== Homo sapiens Microfibrillar-associated protein 1 (MFAP1) [P55081] (entries 1 to 241 of 724) ==

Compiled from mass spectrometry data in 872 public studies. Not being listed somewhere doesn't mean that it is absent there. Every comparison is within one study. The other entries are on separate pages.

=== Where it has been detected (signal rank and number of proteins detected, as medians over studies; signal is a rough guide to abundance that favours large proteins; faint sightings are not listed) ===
DAOY cells; #890 of 7000 (1 study)
chorionic villus; #290 of 680 (1 study)
LNCaP AI cells; #1100 of 6700 (1 study)
iPSC-derived cardioids; #950 of 4600 (1 study)
SEM cells; #1300 of 8100 (1 study)
MD55A3 cells; #1300 of 7700 (1 study)
293T cells (Homo sapiens with Severe acute respiratory syndrome coronavirus 2); #1300 of 7600 (1 study)
293T cells; #1300 of 7600 (1 study)
OV231 cells; #1200 of 7200 (1 study)
neurons; #1100 of 5800 (1 study)
U1 cells (Homo sapiens with Human immunodeficiency virus 1); #1200 of 6400 (1 study)
VL-17A cells; #1200 of 6100 (1 study)
PEO1 cells; #1200 of 6300 (1 study)
proximal tubular epithelial cells; #1200 of 6400 (1 study)
double-positive cells; #1200 of 5800 (1 study)
BeWo b30 cells; #970 of 4000 (1 study)
neural progenitor cells; #1200 of 6500 (4 studies, 380 to 1800)
pericytes (Homo sapiens with Severe acute respiratory syndrome coronavirus 2); #1300 of 6500 (1 study)
skin tumor; #1300 of 6500 (1 study)
anterior lens capsule; #1200 of 5500 (1 study)
N/TERT-1 keratinocytes; #1300 of 6900 (1 study)
prostate cancer cells; #1400 of 7100 (3 studies, 470 to 2600)
CD34+ hematopoietic stem/progenitor cells; #1400 of 7000 (1 study)
HK-2 cells; #1100 of 4600 (2 studies, 730 to 1500)
MUTZ-3 cells; #1100 of 4200 (1 study)
KM12 cells; #1300 of 5500 (2 studies, 1000 to 1500)
EBC-1 cells; #1200 of 5000 (2 studies, 860 to 1600)
T-ALL cells; #1200 of 4800 (2 studies, 880 to 1500)
iPSC-derived neural cells; #1600 of 8300 (1 study)
embryoid bodies; #1500 of 7200 (1 study)
iPSC-derived retinal pigment epithelium; #1500 of 7600 (1 study)
H460 cells; #1200 of 4800 (2 studies)
neuroblastoma cells; #1100 of 3800 (1 study)
pericytes (Homo sapiens with Human immunodeficiency virus 1 with Severe acute respiratory syndrome coronavirus 2); #1400 of 6500 (1 study)
OVCAR-3 cells; #1500 of 7300 (3 studies, 1400 to 3400)
colon cancer cells; #1400 of 6100 (1 study)
WM239A cells; #1600 of 7200 (1 study)
TEX cells; #1500 of 6800 (1 study)
imBMEP-A cells; #1100 of 3500 (1 study)
MOLT-4 cells; #1400 of 5600 (2 studies, 1400 to 1500)
CD4+ T cells; #1400 of 5200 (4 studies, 1100 to 2300)
kidney organoids; #1200 of 3800 (2 studies, 1100 to 1300)
HSC-6 cells; #1100 of 3200 (1 study)
hematopoietic stem cells; #1200 of 3500 (1 study)
mesenchymal stem cells; #1700 of 6900 (2 studies, 1500 to 1900)
Huh7 cells (Homo sapiens with MERS coronavirus); #1700 of 6900 (1 study)
Hs 578T cells; #1500 of 5600 (2 studies, 1300 to 1800)
NALM-6 cells; #1900 of 8100 (1 study)
ERα-CALUX cells; #1400 of 4700 (1 study)
BE(2)-C cells; #1500 of 5400 (2 studies, 1200 to 1900)
SH-SY5Y cells; #1800 of 7100 (15 studies, middle half 1500 to 2100)
trophectoderm-like cells; #1900 of 8600 (1 study)
Jurkat cells; #1600 of 6200 (17 studies, middle half 1400 to 2300)
colon organoids; #1800 of 7500 (1 study)
SK-OV-3 cells; #1300 of 3900 (3 studies, 780 to 2800)
cultured cancer cells; #1900 of 8300 (1 study)
LPS141 cells; #1700 of 6600 (1 study)
AMO-1 cells; #1300 of 3900 (2 studies, 910 to 1800)
A431 cells; #1900 of 8000 (2 studies, 1800 to 2000)
HK-2 cells (Homo sapiens with Severe acute respiratory syndrome coronavirus 2); #1400 of 4300 (1 study)
H1975 cells; #1200 of 3000 (1 study)
SW620 cells; #1700 of 6700 (4 studies, 1100 to 2300)
Flp-In T-REx 293 cells; #1900 of 8300 (1 study)
SK-MEL-147 cells; #1900 of 8000 (1 study)
BT-20 cells; #1900 of 8100 (1 study)
iPSC-derived astrocytes (Homo sapiens with JC polyomavirus); #1900 of 7600 (1 study)
T-REx-293 cells; #1800 of 7100 (2 studies, 1700 to 2000)
BEAS-2B cells; #1600 of 5200 (2 studies, 1100 to 2000)
K562 cells; #1800 of 6500 (18 studies, middle half 1500 to 2600)
KM12L4a cells; #1700 of 5600 (1 study)
ALL-SIL cells; #1300 of 3300 (1 study)
OCI-AML2 cells; #1600 of 5200 (2 studies, 1200 to 2000)
acute myeloid leukemia cells; #1500 of 4300 (1 study)
KARPAS-45 cells; #1300 of 3400 (1 study)
Flp-In 293 cells; #2000 of 7700 (1 study)
HSB-2 cells; #1300 of 3300 (1 study)
monocytes; #1400 of 3900 (1 study)
JJN-3 cells; #2100 of 8400 (1 study)
cerebral organoids; #1800 of 6100 (7 studies, 1300 to 3000)
iPSC-derived cardiomyocytes; #1800 of 6200 (5 studies, 1500 to 3100)
pericytes; #1900 of 6500 (1 study)
SUP-T1 cells; #1300 of 3100 (1 study)
A549 cells (Homo sapiens with Influenza A virus); #2200 of 8800 (2 studies, 2100 to 2300)
BLM cells; #2100 of 7700 (1 study)
RKO cells; #1700 of 5200 (7 studies, 930 to 2400)
astrocytes (Homo sapiens with Human immunodeficiency virus 1 with Severe acute respiratory syndrome coronavirus 2); #1800 of 5600 (1 study)
HD-MB03 cells; #1600 of 4300 (2 studies, 1200 to 1900)
stem cell-derived cerebral organoids; #1800 of 5600 (1 study)
SKOV3-IP1 cells; #1900 of 6300 (1 study)
OV81.2 cells; #2000 of 7200 (1 study)
THP-1 cells; #1800 of 6000 (11 studies, middle half 1500 to 2200)
valve interstitial cells; #2100 of 7600 (1 study)
GSC456 glioblastoma stem cells; #2000 of 7000 (1 study)
Huh7 cells (Homo sapiens with Severe acute respiratory syndrome coronavirus 2); #1800 of 5900 (2 studies, 1500 to 2100)
NT2 cells; #1900 of 6100 (2 studies, 660 to 3100)
KM12SM cells; #2000 of 6700 (1 study)
CCRF-CEM cells; #1400 of 3600 (1 study)
LOUCY cells; #1400 of 3600 (1 study)
HaCaT cells (Homo sapiens with Human alphaherpesvirus 1); #1800 of 5800 (1 study)
U937 cells; #1800 of 5400 (6 studies, 920 to 2100)
AC16 cells (Homo sapiens with Severe acute respiratory syndrome coronavirus 2); #1600 of 4400 (1 study)
medulloblastoma tumor; #2200 of 8300 (1 study)
peripheral blood leukemia cells; #1800 of 5600 (3 studies, 1800 to 2000)
HEK293 cells; #2000 of 6600 (39 studies, middle half 1700 to 2600)
IMR-32 cells; #1400 of 3200 (1 study)
UT-7 cells; #1900 of 5900 (1 study)
HMy2.C1R cells; #2100 of 7700 (1 study)
MDA-MB-436 cells; #990 of 1600 (1 study)
HMC3 cells; #2200 of 8100 (2 studies, 1500 to 2900)
KG-1a cells; #1900 of 6000 (1 study)
HEL92.1.7 cells; #1900 of 5800 (1 study)
HPB-ALL cells; #1400 of 3200 (1 study)
1411H cells; #1100 of 2100 (1 study)
OMM2.3 cells; #1400 of 3300 (1 study)
astrocytes (Homo sapiens with Severe acute respiratory syndrome coronavirus 2); #1900 of 5600 (1 study)
TIG-3 cells; #2000 of 6700 (1 study)
peripheral blood leukocytes; #1600 of 4100 (1 study)
P12-ICHIKAWA cells; #1400 of 3300 (1 study)
KM12C cells; #2100 of 6800 (1 study)
SK-N-BE(2) cells; #2000 of 6600 (2 studies, 1600 to 2400)
MOLT-16 cells; #1500 of 3400 (1 study)
peripheral blood AML blasts; #1900 of 5500 (1 study)
NBL-S cells; #1600 of 3900 (1 study)
HAP1 cells; #2100 of 7100 (10 studies, middle half 1900 to 2700)
hESC-derived organoids; #2100 of 7200 (1 study)
RC-K8 cells; #2300 of 7800 (1 study)
Ishikawa cells; #1900 of 5400 (2 studies, 1400 to 2300)
JeKo-1 cells; #1900 of 5500 (1 study)
KYSE-270 cells; #2300 of 8300 (1 study)
choroid plexus organoids; #2000 of 6300 (1 study)
BT-549 cells; #2200 of 7000 (3 studies, 1600 to 2200)
induced pluripotent stem cells; #2200 of 7300 (18 studies, middle half 1900 to 2600)
22Rv1 cells; #1900 of 5200 (7 studies, 880 to 4300)
PEER cells; #1500 of 3400 (1 study)
spleen; #1500 of 3200 (1 study)
pluripotent stem cell-derived neurons; #1700 of 4100 (1 study)
HEK293T cells; #2000 of 5700 (36 studies, middle half 1600 to 2300)
SK-N-BE(2)-C cells; #1800 of 4700 (1 study)
HFFF-TERT fibroblasts (Homo sapiens with Human betaherpesvirus 5); #2200 of 7000 (2 studies, 2000 to 2400)
RCC4 cells; #2100 of 6300 (1 study)
H9 embryonic stem cells; #1800 of 4600 (1 study)
SK-N-BE(2) cells (Homo sapiens with Human alphaherpesvirus 3); #2000 of 5600 (1 study)
mobilized peripheral blood CD34+ cells; #2400 of 8300 (1 study)
thymus; #1500 of 3100 (1 study)
telencephalic organoids; #2000 of 5900 (1 study)
LM3 cells; #1900 of 5300 (1 study)
HLE-B3 cells; #1800 of 4600 (1 study)
Huh7 cells; #2300 of 7300 (10 studies, middle half 1900 to 2600)
SUM159PT cells; #2100 of 6000 (4 studies, 760 to 2700)
LP-1 cells; #2400 of 8100 (1 study)
SK-N-SH cells; #1500 of 3300 (1 study)
RD cells; #2400 of 7700 (2 studies, 2300 to 2400)
AML cells; #2100 of 6000 (3 studies, 1600 to 2100)
Expi293F cells; #1600 of 3400 (1 study)
MIA PaCa-2 cells; #2100 of 6100 (7 studies, 1900 to 3300)
SNU-C5 cells (Homo sapiens with Escherichia coli); #2600 of 9100 (1 study)
liver sinusoidal endothelial cells; #2200 of 6800 (1 study)
pancreatic cancer cells; #2100 of 6300 (3 studies, 2000 to 3700)
breast tumor; #1900 of 4700 (4 studies, 1200 to 2600)
T47D cells; #2100 of 5900 (3 studies, 1400 to 2900)
pancreas; #2100 of 6200 (1 study)
fibroblasts (Homo sapiens with Human betaherpesvirus 5); #2300 of 6900 (1 study)
NCI-H23 cells; #2000 of 5400 (2 studies, 1300 to 2700)
Huh7 cells (Homo sapiens with SARS coronavirus); #2200 of 6500 (1 study)
SK-N-SH cells (Homo sapiens with Severe acute respiratory syndrome coronavirus 2); #1900 of 4600 (1 study)
HEK293T cells (Homo sapiens with Severe acute respiratory syndrome coronavirus 2); #2000 of 5200 (1 study)
HCT-15 cells; #2100 of 5900 (2 studies, 1500 to 2800)
jejunal enteroids; #2300 of 6700 (1 study)
SET-2 cells; #2100 of 5900 (1 study)
CD8+ CAR-T cells; #2200 of 6400 (1 study)
leukemic stem/progenitor cells; #2400 of 7800 (1 study)
LS174T cells; #1900 of 4700 (2 studies)
Caco-2 cells (Homo sapiens with Severe acute respiratory syndrome coronavirus 2); #1900 of 4900 (3 studies, 1700 to 2400)
embryonic stem cells; #2400 of 7200 (5 studies, 1400 to 2600)
HCT116 cells; #2100 of 5600 (30 studies, middle half 1800 to 2300)
CuFi-5 cells; #1700 of 3700 (1 study)
NLF cells; #1700 of 3600 (1 study)
MEG-01 cells; #2400 of 7300 (2 studies, 2300 to 2400)
Merkel cell carcinoma xenograft tumor (Homo sapiens with Mus musculus); #2900 of 11000 (1 study)
A2780 cells; #2400 of 7300 (3 studies, 1000 to 2500)
1321N1 cells; #2900 of 11000 (1 study)
SK-MEL-2 cells; #2300 of 6600 (1 study)
HEK293 Flp-In cells; #2600 of 8400 (1 study)
synovial fibroblasts; #1300 of 2200 (1 study)
RH36 cells; #1800 of 4300 (1 study)
PLB-985 cells; #2200 of 5900 (1 study)
naive T cells; #2100 of 5400 (1 study)
EOL-1 cells; #2200 of 5900 (1 study)
gastric cancer cell lines; #2500 of 7500 (1 study)
OPM-2 cells; #2600 of 8100 (1 study)
ovarian tumor; #2400 of 7300 (3 studies, 2400 to 3500)
naive pluripotent stem cells; #1900 of 4300 (1 study)
LGG275 astrocytoma cells; #2100 of 5300 (1 study)
OCI-AML5 cells; #2200 of 5900 (1 study)
SNU-C5 cells; #2600 of 8000 (1 study)
SK-N-SH cells (Homo sapiens with West Nile virus); #1600 of 3200 (1 study)
neural stem cell spheroids; #1500 of 2600 (1 study)
midbrain organoids; #1900 of 4400 (2 studies, 1700 to 2100)
NCI-H929 cells; #2700 of 8500 (1 study)
esophagus; #2200 of 5800 (3 studies, 2200 to 2700)
PL-21 cells; #2200 of 5700 (1 study)
AML blasts; #2100 of 5000 (1 study)
Ewing sarcoma cells; #2500 of 7300 (1 study)
Calu-3 cells; #2500 of 7400 (2 studies, 1700 to 3400)
CD34+ bone marrow cells; #1900 of 4100 (1 study)
ACH-3P cells; #1500 of 2600 (1 study)
brain; #2300 of 6300 (1 study)
stem cell-derived islets; #2000 of 4700 (1 study)
pancreatic cancer cell lines; #1700 of 3500 (1 study)
medulloblastoma; #2600 of 7700 (2 studies, 2200 to 3000)
SIG-M5 cells; #2200 of 5800 (1 study)
ME-1 cells; #2200 of 5800 (1 study)
pluripotent stem cells; #2200 of 5600 (1 study)
A375 cells; #2300 of 6000 (13 studies, middle half 1800 to 2800)
PSN1 cells; #2800 of 8900 (1 study)
CD4+CCR6+ T cells; #2100 of 5000 (1 study)
MV4-11 cells; #2400 of 6300 (6 studies, 820 to 2800)
glioma stem cells; #2700 of 8500 (2 studies)
OCI-AML3 cells; #2000 of 4300 (3 studies, 900 to 2400)
1BR3-hTERT cells; #2600 of 7400 (1 study)
bone marrow plasma cells; #2000 of 4400 (2 studies, 1700 to 2300)
SW480 cells; #2500 of 6900 (7 studies, 1200 to 4400)
iPSC-derived neuronal cells; #2600 of 7600 (1 study)
hCMEC/D3 cells; #2200 of 5500 (2 studies, 2100 to 2400)
MDA-MB-468 cells; #2800 of 8800 (2 studies, 2000 to 3600)
osteosarcoma cells; #2500 of 7100 (1 study)
LUHMES cells; #2100 of 4700 (2 studies, 2000 to 2100)
KG-1 cells; #2300 of 6000 (1 study)
SKM-1 cells; #2300 of 6000 (1 study)
SK-MEL-239 cells; #2100 of 4700 (1 study)
hTERT RPE-1 cells; #2700 of 7800 (2 studies, 2400 to 2900)
NB4 cells; #2100 of 4900 (2 studies)
NCI-H1975 cells; #2300 of 5500 (2 studies, 2100 to 2400)
HaCaT cells; #2600 of 7100 (4 studies, 1800 to 3800)
SCC-25 cells; #1700 of 3300 (1 study)
HEL cells; #2300 of 5500 (1 study)
HepG2 cells; #2500 of 6700 (17 studies, middle half 2200 to 2900)
MCF-7 cells; #2400 of 6400 (19 studies, middle half 2100 to 3200)
EGI-1 cells; #2300 of 5800 (1 study)
SU.86.86 cells; #2700 of 7900 (1 study)
MM6 cells; #2400 of 5900 (1 study)